Colon lysophospholipids in co-housed Pla2g10 knockout and wild-type mice on a high-fat diet

Pla2g10 encodes sPLA2-X, a secreted phospholipase A2 abundant in colonic epithelium that releases fatty acids and lysophospholipids from membrane phospholipids. Knockout and wild-type female mice were housed together, which tends to equalize their gut microbiota, and fed a high-fat diet for 24 weeks. Colon lipids were measured with a targeted LC-MS/MS panel.

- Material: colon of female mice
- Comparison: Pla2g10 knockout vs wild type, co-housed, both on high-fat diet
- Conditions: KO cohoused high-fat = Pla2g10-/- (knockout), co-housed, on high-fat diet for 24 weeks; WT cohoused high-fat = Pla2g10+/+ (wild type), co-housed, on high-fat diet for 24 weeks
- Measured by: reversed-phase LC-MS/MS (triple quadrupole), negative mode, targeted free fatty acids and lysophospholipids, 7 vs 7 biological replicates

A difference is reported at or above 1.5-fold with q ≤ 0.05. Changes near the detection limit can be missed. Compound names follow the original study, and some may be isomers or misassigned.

Of 38 compounds tested, none was higher and 3 lower in “KO cohoused high-fat” than in “WT cohoused high-fat”.

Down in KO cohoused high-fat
name	factor	consistent_replicates
LPS 18:0	3.9x	7/7
LPG 16:0	2.4x	7/7
LPA 18:0	2.3x	7/7

Even with co-housing, knockout colons have less LPS 18:0, LPG 16:0 and LPA 18:0. These are lysophospholipids that sPLA2-X could produce directly, which fits a loss of the enzyme's own activity rather than a microbiota-driven effect.